**KCNA5 Potassium voltage-gated channel subfamily A member 5, Homo sapiens**

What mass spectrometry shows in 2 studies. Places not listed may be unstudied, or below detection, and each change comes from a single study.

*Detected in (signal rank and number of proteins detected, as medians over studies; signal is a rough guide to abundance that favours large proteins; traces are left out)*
medulloblastoma — rank 5300 of 8200 (1 study)
medulloblastoma tumor — rank 5400 of 8300 (1 study)

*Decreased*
human NCI-H1944 lung adenocarcinoma cells; IFN-γ (48 h) vs no IFN-γ, both with negative control siRNA: 1.4× (n=3)